Pseudomonas aeruginosa fimU (Type II secretion system protein H) [G3XCZ0]

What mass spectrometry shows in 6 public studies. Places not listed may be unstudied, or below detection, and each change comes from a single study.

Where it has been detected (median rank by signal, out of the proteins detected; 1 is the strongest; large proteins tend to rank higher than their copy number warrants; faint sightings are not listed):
* cultured cells (Pseudomonas aeruginosa with Pseudomonas phage WCHPA-P1)	#980 of 3400 (1 study)
* cultured cells (Pseudomonas aeruginosa with Pseudomonas phage phiKZ)	#1300 of 3300 (1 study)
* cultured cells	#1900 of 3800 (5 studies, 1100 to 2400)
* intracellular in epithelial cells (Pseudomonas aeruginosa with Homo sapiens)	#2200 of 4200 (1 study)